== Sus scrofa STX8 – Syntaxin 8 ==

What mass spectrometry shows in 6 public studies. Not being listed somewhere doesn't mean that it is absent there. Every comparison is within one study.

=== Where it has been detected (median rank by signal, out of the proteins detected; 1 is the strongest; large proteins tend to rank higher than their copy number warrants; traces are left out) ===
  pancreas	#2400 of 6900 (1 study)
  pancreatic ductal organoids	#2800 of 8300 (1 study)
  stomach pylorus	#1700 of 3000 (1 study)
  pituitary gland	#2600 of 6400 (1 study)
  anterior pituitary cells	#2700 of 6400 (1 study)
  proximal colon	#2100 of 3500 (1 study)
  lung	#4100 of 6100 (1 study)